## PA2867 (Probable chemotaxis transducer), Pseudomonas aeruginosa

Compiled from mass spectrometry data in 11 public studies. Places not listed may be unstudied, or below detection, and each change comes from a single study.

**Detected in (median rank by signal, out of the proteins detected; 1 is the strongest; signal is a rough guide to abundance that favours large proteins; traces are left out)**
* cultured cells (Pseudomonas aeruginosa with Pseudomonas phage phiKZ) | no. 650 of 3300 (1 study)
* cultured cells (Pseudomonas aeruginosa with Pseudomonas phage WCHPA-P1) | no. 730 of 3400 (1 study)
* cultured cells | no. 740 of 2800 (9 studies, middle half 600 to 1000)
* intracellular in epithelial cells (Pseudomonas aeruginosa with Homo sapiens) | no. 2200 of 4200 (1 study)

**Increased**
* oxaborole-resistant mutant 10 vs wild type — Pseudomonas aeruginosa cultured in LB medium to early stationary phase — 1.6x (n=4)

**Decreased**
* 10 µM D3 vs DMSO — Pseudomonas aeruginosa PAO1 cells — 1.6x (n=4)